Title: Mycobacterium tuberculosis Rv0108c, Uncharacterized protein

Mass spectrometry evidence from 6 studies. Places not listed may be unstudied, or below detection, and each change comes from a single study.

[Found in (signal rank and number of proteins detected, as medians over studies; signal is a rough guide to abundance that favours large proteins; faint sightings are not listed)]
* cultured cells; rank 870 of 2300 (6 studies, 370 to 1200)

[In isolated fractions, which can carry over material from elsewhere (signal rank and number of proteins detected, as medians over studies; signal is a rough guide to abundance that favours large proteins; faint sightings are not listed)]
* cultured cells, culture medium; rank 210 of 780 (1 study)

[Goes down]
* Mycobacterium tuberculosis H37Rv cultures in Sauton's medium | zinc-limited vs zinc-replete medium | quantified only in Zn replete (n=3)
* Mycobacterium tuberculosis H37Ra cells grown in 7H9 medium with OADC | corramycin (0.125x MIC, 5 d) vs DMSO | 2.6x (n=4)
* cell lysate of Mycobacterium tuberculosis clinical isolate S169 cultures | acid stress pH 4.5 vs pH 6.5 | 1.5x (n=3)